# JEQ12_014349 Uncharacterized protein in Ovis aries [A0A6P7DXN6]

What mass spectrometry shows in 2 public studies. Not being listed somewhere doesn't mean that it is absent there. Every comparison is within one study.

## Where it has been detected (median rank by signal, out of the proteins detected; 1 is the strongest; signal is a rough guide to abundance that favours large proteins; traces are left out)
- liver  rank 33 of 4800 (1 study)

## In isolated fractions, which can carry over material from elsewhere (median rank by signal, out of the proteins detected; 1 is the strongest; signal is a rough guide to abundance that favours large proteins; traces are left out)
- amniotic epithelial cells, microvesicle-depleted culture medium  rank 10 of 2100 (1 study)
- amniotic epithelial cells, culture medium  rank 28 of 2400 (1 study)